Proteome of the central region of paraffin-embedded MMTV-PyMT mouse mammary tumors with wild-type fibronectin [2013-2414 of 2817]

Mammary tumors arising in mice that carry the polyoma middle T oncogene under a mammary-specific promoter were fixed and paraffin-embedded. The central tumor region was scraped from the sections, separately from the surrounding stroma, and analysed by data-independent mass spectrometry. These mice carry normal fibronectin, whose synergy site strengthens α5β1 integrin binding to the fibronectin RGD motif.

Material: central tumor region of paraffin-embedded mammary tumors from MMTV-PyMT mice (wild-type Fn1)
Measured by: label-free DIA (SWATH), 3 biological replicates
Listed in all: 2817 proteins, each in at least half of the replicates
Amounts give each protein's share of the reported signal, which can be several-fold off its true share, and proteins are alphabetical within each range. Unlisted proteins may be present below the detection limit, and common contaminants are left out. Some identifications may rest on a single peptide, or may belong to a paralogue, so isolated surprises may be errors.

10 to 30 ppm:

| Gene name | Protein name |
| --- | --- |
| 1810009A15Rik | Uncharacterized protein |
| Abcf2 | ATP-binding cassette sub-family F member 2 |
| Abhd12 | Lysophosphatidylserine lipase ABHD12 |
| Acot9 | Acyl-coenzyme A thioesterase 9, mitochondrial |
| Acp6 | Lysophosphatidic acid phosphatase type 6 |
| Acsf2 | Medium-chain acyl-CoA ligase ACSF2, mitochondrial |
| Acss1 | Acetyl-coenzyme A synthetase 2-like, mitochondrial |
| Actbl2 | Beta-actin-like protein 2 |
| Add1 | Alpha-adducin |
| Adissp | Adipose-secreted signaling protein |
| Adrm1 | Proteasomal ubiquitin receptor ADRM1 |
| Afm | Afamin |
| Aga | N(4)-(beta-N-acetylglucosaminyl)-L-asparaginase |
| Agfg1 | Arf-GAP domain and FG repeat-containing protein 1 |
| Agrn | Agrin |
| Agt | Angiotensinogen |
| Ak1 | Adenylate kinase isoenzyme 1 |
| Akap8 | A-kinase anchor protein 8 |
| Aldh18a1 | Delta-1-pyrroline-5-carboxylate synthase |
| Anks1 | Ankyrin repeat and SAM domain-containing protein 1A |
| Ap1g1 | AP-1 complex subunit gamma-1 |
| Ap1s1 | AP-1 complex subunit sigma-1A |
| Ap3m1 | AP-3 complex subunit mu-1 |
| Ap3s1 | AP-3 complex subunit sigma-1 |
| Apeh | Acylamino-acid-releasing enzyme |
| Araf/Raf1 | Serine/threonine-protein kinase A-Raf |
| Arfgap3 | ADP-ribosylation factor GTPase-activating protein 3 |
| Arhgef6 | Rho guanine nucleotide exchange factor 6 |
| Arid1a/Anxa1 | AT-rich interactive domain-containing protein 1A |
| Arl2 | ADP-ribosylation factor-like protein 2 |
| Arpin | Arpin |
| Aspn | Asporin |
| Atl3 | Atlastin-3 |
| Atp5mj | ATP synthase F(0) complex subunit j, mitochondrial |
| Atp6v1h | V-type proton ATPase subunit H |
| Atrx | Transcriptional regulator ATRX |
| Baiap2 | BAR/IMD domain-containing adapter protein 2 |
| Baz1b | Tyrosine-protein kinase BAZ1B |
| Bccip | BRCA2 and CDKN1A-interacting protein |
| Bckdha | 2-oxoisovalerate dehydrogenase subunit alpha, mitochondrial |
| Bin1 | Myc box-dependent-interacting protein 1 |
| Bles03 | UPF0696 protein C11orf68 homolog |
| Bysl | Bystin |
| Ca12 | Carbonic anhydrase 12 |
| Ca9 | Carbonic anhydrase 9 |
| Camk1 | Calcium/calmodulin-dependent protein kinase type 1 |
| Camsap2 | Calmodulin-regulated spectrin-associated protein 2 |
| Capn2 | Calpain-2 catalytic subunit |
| Carm1 | Histone-arginine methyltransferase CARM1 |
| Cars1 | Cysteine--tRNA ligase, cytoplasmic |
| Casp1 | Caspase-1 |
| Cd2bp2 | CD2 antigen cytoplasmic tail-binding protein 2 |
| Cdc42ep4 | Cdc42 effector protein 4 |
| Cdc73 | Parafibromin |
| Cdk19 | Cyclin-dependent kinase 19 |
| Cdk4 | Cyclin-dependent kinase 4 |
| Cdk7 | Cyclin-dependent kinase 7 |
| Cdk9 | Cyclin-dependent kinase 9 |
| Cebpb | CCAAT/enhancer-binding protein beta |
| Cherp | Calcium homeostasis endoplasmic reticulum protein |
| Chmp5 | Charged multivesicular body protein 5 |
| Chtop | Chromatin target of PRMT1 protein |
| Cldn7 | Claudin-7 |
| Clptm1 | Putative lipid scramblase CLPTM1 |
| Col4a3 | Collagen alpha-3(IV) chain |
| Col5a3 | Adipocyte-specific protein 6 |
| Cops2 | COP9 signalosome complex subunit 2 |
| Coq6 | Ubiquinone biosynthesis monooxygenase COQ6, mitochondrial |
| Cox7b | Cytochrome c oxidase subunit 7B, mitochondrial |
| Cpb2 | Carboxypeptidase B2 |
| Cpsf3 | Cleavage and polyadenylation specificity factor subunit 3 |
| Csnk2a2 | Casein kinase II subunit alpha' |
| Csrp2 | Cysteine and glycine-rich protein 2 |
| Ctss | Cathepsin S |
| Cwc15 | Spliceosome-associated protein CWC15 homolog |
| Cyfip1 | Cytoplasmic FMR1-interacting protein 1 |
| Czib | CXXC motif containing zinc binding protein |
| Dag1 | Dystroglycan 1 |
| Dap | Death-associated protein 1 |
| Dbnl | Drebrin-like protein |
| Dcaf8 | DDB1- and CUL4-associated factor 8 |
| Dclk1 | Serine/threonine-protein kinase DCLK1 |
| Dctn1 | Dynactin subunit 1 |
| Dctn4 | Dynactin subunit 4 |
| Dcun1d1 | DCN1-like protein 1 |
| Ddah1 | N(G),N(G)-dimethylarginine dimethylaminohydrolase 1 |
| Ddrgk1 | DDRGK domain-containing protein 1 |
| Ddx47 | Probable ATP-dependent RNA helicase DDX47 |
| Ddx56 | Probable ATP-dependent RNA helicase DDX56 |
| Dera | Deoxyribose-phosphate aldolase |
| Dguok | Deoxyguanosine kinase, mitochondrial |
| Dhcr7 | 7-dehydrocholesterol reductase |
| Dhx37 | DEAH (Asp-Glu-Ala-His) box polypeptide 37 |
| Dip2b | Disco-interacting protein 2 homolog B |
| Dnaja3 | DnaJ homolog subfamily A member 3, mitochondrial |
| Dnajb4 | DnaJ homolog subfamily B member 4 |
| Dnmt3a | DNA (cytosine-5)-methyltransferase 3A |
| Dpp4 | Dipeptidyl peptidase 4 |
| Dpt | Dermatopontin |
| Drg2 | Developmentally-regulated GTP-binding protein 2 |
| Dusp3 | Dual specificity protein phosphatase 3 |
| Dync1i2 | Cytoplasmic dynein 1 intermediate chain 2 |
| Dync1li2 | Cytoplasmic dynein 1 light intermediate chain 2 |
| Dynll1 | Dynein light chain 1, cytoplasmic |
| Ebp | 3-beta-hydroxysteroid-Delta(8),Delta(7)-isomerase |
| Eci2 | Enoyl-CoA delta isomerase 2 |
| Ecm1 | Extracellular matrix protein 1 |
| Ecpas | Proteasome adapter and scaffold protein ECM29 |
| Eef1e1 | Eukaryotic translation elongation factor 1 epsilon-1 |
| Eif1/Eif1b | Eukaryotic translation initiation factor 1 |
| Eif2b3 | Translation initiation factor eIF2B subunit gamma |
| Eif4e2 | Eukaryotic translation initiation factor 4E type 2 |
| Eif4g2 | Eukaryotic translation initiation factor 4 gamma 2 |
| Eln | Elastin |
| Elp3 | Elongator complex protein 3 |
| Emc2 | ER membrane protein complex subunit 2 |
| Eml4 | Echinoderm microtubule-associated protein-like 4 |
| Endod1 | Endonuclease domain-containing 1 protein |
| Enpp1 | Ectonucleotide pyrophosphatase/phosphodiesterase family member 1 |
| Epb41l2 | Band 4.1-like protein 2 |
| Epb41l5 | Band 4.1-like protein 5 |
| Epdr1 | Mammalian ependymin-related protein 1 |
| Erh | Enhancer of rudimentary homolog |
| Esrp1 | Epithelial splicing regulatory protein 1 |
| Ethe1 | Persulfide dioxygenase ETHE1, mitochondrial |
| Exosc1 | Exosome complex component CSL4 |
| Exosc4 | Exosome complex component RRP41 |
| Exosc6 | Exosome complex component MTR3 |
| Fam114a1 | Protein Noxp20 |
| Fam50a | Protein FAM50A |
| Fblim1 | Filamin-binding LIM protein 1 |
| Fcgbp | Mucin-2 |
| Flot1 | Flotillin-1 |
| Fnta | Protein farnesyltransferase/geranylgeranyltransferase type-1 subunit alpha |
| Fto | Alpha-ketoglutarate-dependent dioxygenase FTO |
| Ftsj3 | pre-rRNA 2'-O-ribose RNA methyltransferase FTSJ3 |
| gag |  |
| Gak | Cyclin-G-associated kinase |
| Gatad2a | Transcriptional repressor p66 alpha |
| Gba1 | Lysosomal acid glucosylceramidase |
| Gclm | Glutamate--cysteine ligase regulatory subunit |
| Gcn1 | Stalled ribosome sensor GCN1 |
| Gins3 | DNA replication complex GINS protein PSF3 |
| Gmppa | Mannose-1-phosphate guanylyltransferase regulatory subunit alpha |
| Gnpda1 | Glucosamine-6-phosphate deaminase 1 |
| Golph3 | Golgi phosphoprotein 3 |
| Gorasp2 | Golgi reassembly-stacking protein 2 |
| Gpd2 | Glycerol-3-phosphate dehydrogenase, mitochondrial |
| Gpkow | G-patch domain and KOW motifs-containing protein |
| Gpt2 | Alanine aminotransferase 2 |
| Grpr | Gastrin-releasing peptide receptor |
| Gsk3b | Glycogen synthase kinase-3 beta |
| Gtf2f1 | General transcription factor IIF subunit 1 |
| H1f10 | H1 histone family, member X |
| H6pd | GDH/6PGL endoplasmic bifunctional protein |
| Has1 | Hyaluronan synthase 1 |
| Hdac2 | Histone deacetylase 2 |
| Hdhd3 | Haloacid dehalogenase-like hydrolase domain-containing protein 3 |
| Hexim1 | Protein HEXIM1 |
| Hmbs | Porphobilinogen deaminase |
| Hmgcl | Hydroxymethylglutaryl-CoA lyase, mitochondrial |
| Hnrnpll | Heterogeneous nuclear ribonucleoprotein L-like |
| Hpf1 | Histone PARylation factor 1 |
| Hsd17b8 | (3R)-3-hydroxyacyl-CoA dehydrogenase |
| Htatsf1 | 17S U2 SnRNP complex component HTATSF1 |
| Ifi44 | Interferon-induced protein 44 |
| Ifnar2 | Interferon alpha/beta receptor 2 |
| Igf2r | Cation-independent mannose-6-phosphate receptor |
| Ilkap | Integrin-linked kinase-associated serine/threonine phosphatase 2C |
| Inpp1 | Inositol polyphosphate 1-phosphatase |
| Irf2bp1 | Interferon regulatory factor 2-binding protein 1 |
| Irgm1 | Immunity-related GTPase family M protein 1 |
| Irgq | Immunity-related GTPase family Q protein |
| Kif13b | Kinesin family member 13B |
| Kif5a/Kif5b | Kinesin heavy chain isoform 5A |
| Kyat1 | Kynurenine--oxoglutarate transaminase 1 |
| Lama5 | Laminin subunit alpha-5 |
| Lamb2 | Laminin subunit beta-2 |
| Larp4 | La-related protein 4 |
| Larp7 | La-related protein 7 |
| Lipa | Lysosomal acid lipase/cholesteryl ester hydrolase |
| Lrpprc | Leucine-rich PPR motif-containing protein, mitochondrial |
| Lrrc40 | Leucine-rich repeat-containing protein 40 |
| Man2b2 | Epididymis-specific alpha-mannosidase |
| Mapk13 | Mitogen-activated protein kinase 13 |
| Mapkapk2 | MAP kinase-activated protein kinase 2 |
| Mapkapk5 | MAP kinase-activated protein kinase 5 |
| Marcks | Myristoylated alanine-rich C-kinase substrate |
| Marcksl1 | MARCKS-related protein |
| Mars1 | Methionine--tRNA ligase, cytoplasmic |
| Mbd3 | Methyl-CpG-binding domain protein 3 |
| Mcrip1 | Mapk-regulated corepressor-interacting protein 1 |
| Mecr | Enoyl-[acyl-carrier-protein] reductase, mitochondrial |
| Mettl1 | tRNA (guanine-N(7)-)-methyltransferase |
| Mgst3 | Glutathione S-transferase 3, mitochondrial |
| Mia3 | Transport and Golgi organization protein 1 homolog |
| Minpp1 | Multiple inositol polyphosphate phosphatase 1 |
| Mmtag2 | Multiple myeloma tumor-associated protein 2 homolog |
| Mob2 | MOB kinase activator 2 |
| Mpi | Mannose-6-phosphate isomerase |
| Mrpl21 | Large ribosomal subunit protein bL21m |
| Mrpl49 | Large ribosomal subunit protein mL49 |
| Mrpl58 | Large ribosomal subunit protein mL62 |
| Mrps22 | Small ribosomal subunit protein mS22 |
| Mrps33 | Small ribosomal subunit protein mS33 |
| Mug5 | Predicted gene 7298 |
| Myo1e | Unconventional myosin-Ie |
| Myof | Myoferlin |
| Naa10 | N-alpha-acetyltransferase 10 |
| Naa40 | N-alpha-acetyltransferase 40 |
| Napsa | Napsin-A |
| Ncbp2 | Nuclear cap-binding protein subunit 2 |
| Ncbp3 | Nuclear cap-binding protein subunit 3 |
| Nceh1 | Neutral cholesterol ester hydrolase 1 |
| Ncoa5 | Nuclear receptor coactivator 5 |
| Ndufs6 | NADH dehydrogenase [ubiquinone] iron-sulfur protein 6, mitochondrial |
| Nelfa | Negative elongation factor A |
| Neu1 | Sialidase-1 |
| Nfu1 | NFU1 iron-sulfur cluster scaffold homolog, mitochondrial |
| Nfya | Nuclear transcription factor Y subunit alpha |
| Ngp | Neutrophilic granule protein |
| Nherf2 | Na(+)/H(+) exchange regulatory cofactor NHE-RF2 |
| Nhlrc3 | NHL repeat-containing protein 3 |
| Nid2 | Nidogen-2 |
| Nlrx1 | NLR family member X1 |
| Nob1 | RNA-binding protein NOB1 |
| Npepl1 | Probable aminopeptidase NPEPL1 |
| Nrdc | Nardilysin |
| Nrf1 | Nuclear respiratory factor 1 |
| Nsf | Vesicle-fusing ATPase |
| Nudcd2 | NudC domain-containing protein 2 |
| Nudcd3 | NudC domain-containing protein 3 |
| Nup107 | Nuclear pore complex protein Nup107 |
| Nup153 | Nuclear pore complex protein Nup153 |
| Oas1a | 2'-5'-oligoadenylate synthase 1A |
| Ogn | Mimecan |
| Orm2/Orm1 | Alpha-1-acid glycoprotein 2 |
| Os9 | Protein OS-9 |
| Osbp | Oxysterol-binding protein 1 |
| Osbpl9 | Oxysterol-binding protein-related protein 9 |
| Osgep | tRNA N6-adenosine threonylcarbamoyltransferase |
| Pacsin2 | Protein kinase C and casein kinase substrate in neurons protein 2 |
| Palmd | Palmdelphin |
| Pc | Pyruvate carboxylase, mitochondrial |
| Pdk1 | [Pyruvate dehydrogenase (acetyl-transferring)] kinase isozyme 1, mitochondrial |
| Pdk3 | [Pyruvate dehydrogenase (acetyl-transferring)] kinase isozyme 3, mitochondrial |
| Pdxdc1 | Pyridoxal-dependent decarboxylase domain-containing protein 1 |
| Pef1 | Peflin |
| Pes1 | Pescadillo homolog |
| Pfdn6 | Prefoldin subunit 6 |
| Pfkm | ATP-dependent 6-phosphofructokinase, muscle type |
| Pfkp | ATP-dependent 6-phosphofructokinase, platelet type |
| Pgpep1 | Pyroglutamyl-peptidase 1 |
| Pik3r1 | Phosphatidylinositol 3-kinase regulatory subunit alpha |
| Pin4 | Peptidyl-prolyl cis-trans isomerase NIMA-interacting 4 |
| Pitpnb | Phosphatidylinositol transfer protein beta isoform |
| Pkp3 | Plakophilin-3 |
| Plekhf1 | Pleckstrin homology domain-containing family F member 1 |
| Plin2 | Perilipin-2 |
| Plod2 | Procollagen-lysine,2-oxoglutarate 5-dioxygenase 2 |
| Plxnb2 | Plexin-B2 |
| Pmpcb | Mitochondrial-processing peptidase subunit beta |
| Pmvk | Phosphomevalonate kinase |
| Poldip3 | Polymerase delta-interacting protein 3 |
| Polr2b | DNA-directed RNA polymerase II subunit RPB2 |
| Polr2c | DNA-directed RNA polymerase II subunit RPB3 |
| Polr2g | DNA-directed RNA polymerase II subunit RPB7 |
| Por | NADPH--cytochrome P450 reductase |
| Ppa2 | Inorganic pyrophosphatase 2, mitochondrial |
| Ppig | Peptidyl-prolyl cis-trans isomerase G |
| Ppl | Periplakin |
| Ppm1b/Ppm1a | Protein phosphatase 1B |
| Ppp1cc | Serine/threonine-protein phosphatase PP1-gamma catalytic subunit |
| Ppp1r10 | Serine/threonine-protein phosphatase 1 regulatory subunit 10 |
| Ppp1r13l | RelA-associated inhibitor |
| Ppp6c | Serine/threonine-protein phosphatase 6 catalytic subunit |
| Prcp | Lysosomal Pro-X carboxypeptidase |
| Prkaca | cAMP-dependent protein kinase catalytic subunit alpha |
| Prkacb | cAMP-dependent protein kinase catalytic subunit beta |
| Prkra | Interferon-inducible double-stranded RNA-dependent protein kinase activator A |
| Prodh | Proline dehydrogenase 1, mitochondrial |
| Prpf38b | Pre-mRNA-splicing factor 38B |
| Prpf6 | Pre-mRNA-processing factor 6 |
| Prps1l1 | ribose-phosphate diphosphokinase |
| Psmf1 | Proteasome inhibitor PI31 subunit |
| Ptges2 | Prostaglandin E synthase 2 |
| Ptk2 | Focal adhesion kinase 1 |
| Ptn | Pleiotrophin |
| Ptpn2 | Tyrosine-protein phosphatase non-receptor type 2 |
| Pus1 | Pseudouridylate synthase 1 homolog |
| Qtrt1 | Queuine tRNA-ribosyltransferase catalytic subunit 1 |
| Rab11fip5 | Rab11 family-interacting protein 5 |
| Rab27b/Rab27a | Ras-related protein Rab-27B |
| Rab3a | Ras-related protein Rab-3A |
| Rab9a | Ras-related protein Rab-9A |
| Rabl6 | Rab-like protein 6 |
| Rbm26 | RNA-binding protein 26 |
| Rbm5 | RNA-binding protein 5 |
| Rbm7 | RNA-binding protein 7 |
| Rem2 | GTP-binding protein REM 2 |
| Rfc3 | Replication factor C subunit 3 |
| Rfc4 | Replication factor C subunit 4 |
| Rheb | GTP-binding protein Rheb |
| Rhob/Rhoc/Rhoa | Rho-related GTP-binding protein RhoB |
| Rnaseh2a | Ribonuclease H2 subunit A |
| Rnaset2a/Rnaset2b | Ribonuclease T2-A |
| Rpa3 | Replication protein A 14 kDa subunit |
| Rpl37 | Large ribosomal subunit protein eL37 |
| Rpp30 | Ribonuclease P protein subunit p30 |
| Rrp1b | Ribosomal RNA processing protein 1 homolog B |
| Sacm1l | Phosphatidylinositol-3-phosphatase SAC1 |
| Sart1 | U4/U6.U5 tri-snRNP-associated protein 1 |
| Scaf4 | SR-related and CTD-associated factor 4 |
| Scarb2 | Lysosome membrane protein 2 |
| Scfd1 | Sec1 family domain-containing protein 1 |
| Sec11c | Signal peptidase complex catalytic subunit SEC11C |
| Sec13 | Protein SEC13 homolog |
| Sec14l2 | SEC14-like protein 2 |
| Sec23a | Protein transport protein Sec23A |
| Sec23b | Protein transport protein Sec23B |
| Sec24c | SEC24 homolog C, COPII coat complex component |
| Selenof | Selenoprotein F |
| Septin8 | Septin-8 |
| Serf1/Serf2 | Small EDRK-rich factor 1 |
| Serpina6 | Corticosteroid-binding globulin |
| Serpinb9 | Leukocyte elastase inhibitor |
| Serpind1 | Heparin cofactor 2 |
| Serping1 | Plasma protease C1 inhibitor |
| Sf3b4 | Splicing factor 3B subunit 4 |
| Sfxn1 | Sideroflexin-1 |
| Sh3kbp1 | SH3 domain-containing kinase-binding protein 1 |
| Sh3pxd2b | SH3 and PX domain-containing protein 2B |
| Shank1 | SH3 and multiple ankyrin repeat domains protein 1 |
| Sigmar1 | Sigma non-opioid intracellular receptor 1 |
| Skic8 | Superkiller complex protein 8 |
| Slc25a10 | Mitochondrial dicarboxylate carrier |
| Slc25a13 | Electrogenic aspartate/glutamate antiporter SLC25A13, mitochondrial |
| Smc2 | Structural maintenance of chromosomes protein 2 |
| Snf8 | Vacuolar-sorting protein SNF8 |
| Sord | Sorbitol dehydrogenase |
| Sp100 | Nuclear autoantigen Sp-100 |
| Spag7 | Sperm-associated antigen 7 |
| Spart | Spartin |
| Spin1 | Spindlin-1 |
| Srp19 | Signal recognition particle 19 kDa protein |
| Srp54 | Signal recognition particle subunit SRP54 |
| Srp68 | Signal recognition particle subunit SRP68 |
| Stard10 | START domain-containing protein 10 |
| Stat1 | Signal transducer and activator of transcription 1 |
| Surf6 | Surfeit locus protein 6 |
| Syne1 | Nesprin-1 |
| Syngr2 | Synaptogyrin-2 |
| Synj2bp | Synaptojanin-2-binding protein |
| Taf15 | TATA-binding protein-associated factor 2N |
| Tbl2 | Transducin beta-like protein 2 |
| Tcaf2 | TRPM8 channel-associated factor 2 |
| Tes | Testin |
| Timm23 | Mitochondrial import inner membrane translocase subunit Tim23 |
| Tmed1 | Transmembrane emp24 domain-containing protein 1 |
| Tmem11 | Transmembrane protein 11, mitochondrial |
| Tnks1bp1 | 182 kDa tankyrase-1-binding protein |
| Tor1b | Torsin-1B |
| Tpp2 | Tripeptidyl-peptidase 2 |
| Tpr | Nucleoprotein TPR |
| Tprkb | EKC/KEOPS complex subunit Tprkb |
| Tram1 | Translocating chain-associated membrane protein 1 |
| Trappc4 | Trafficking protein particle complex subunit 4 |
| Trir | Telomerase RNA component interacting RNase |
| Trmt2a | tRNA (uracil-5-)-methyltransferase homolog A |
| Tsen34 | tRNA-splicing endonuclease subunit Sen34 |
| Tsg101 | Tumor susceptibility gene 101 protein |
| Tspo | Translocator protein |
| Ttc38 | Tetratricopeptide repeat protein 38 |
| Txnl4a | Thioredoxin-like protein 4A |
| Uba3 | NEDD8-activating enzyme E1 catalytic subunit |
| Uba5 | Ubiquitin-like modifier-activating enzyme 5 |
| Uba6 | Ubiquitin-like modifier-activating enzyme 6 |
| Ubap2 | Ubiquitin-associated protein 2 |
| Ube2c | Ubiquitin-conjugating enzyme E2 C |
| Ube2e1/Ube2e3/Ube2e2 | Ubiquitin-conjugating enzyme E2 E1 |
| Ubl4a | Ubiquitin-like protein 4A |
| Ubr4 | E3 ubiquitin-protein ligase UBR4 |
| Uck1/Uck2 | Uridine-cytidine kinase 1 |
| Uhrf1 | E3 ubiquitin-protein ligase UHRF1 |
| Uqcrh | Cytochrome b-c1 complex subunit 6, mitochondrial |
| Uso1 | General vesicular transport factor p115 |
| Usp7 | Ubiquitin carboxyl-terminal hydrolase 7 |
| Vamp3 | Vesicle-associated membrane protein 3 |
| Vamp8 | Vesicle-associated membrane protein 8 |
| Vma21 | Vacuolar ATPase assembly integral membrane protein Vma21 |
| Vps36 | Vacuolar protein-sorting-associated protein 36 |
| Vrk3 | Serine/threonine-protein kinase VRK3 |
| Vti1b | Vesicle transport through interaction with t-SNAREs homolog 1B |
| Vwa1 | von Willebrand factor A domain-containing protein 1 |
| Wdr12 | Ribosome biogenesis protein WDR12 |
| Wdr43 | WD repeat-containing protein 43 |
| Wdr82 | WD repeat-containing protein 82 |
| Yap1 | Transcriptional coactivator YAP1 |
| Yme1l1 | ATP-dependent zinc metalloprotease YME1L1 |
| Zfpl1 | Zinc finger protein-like 1 |
| Zmpste24 | CAAX prenyl protease 1 homolog |
| Zpr1 | Zinc finger protein ZPR1 |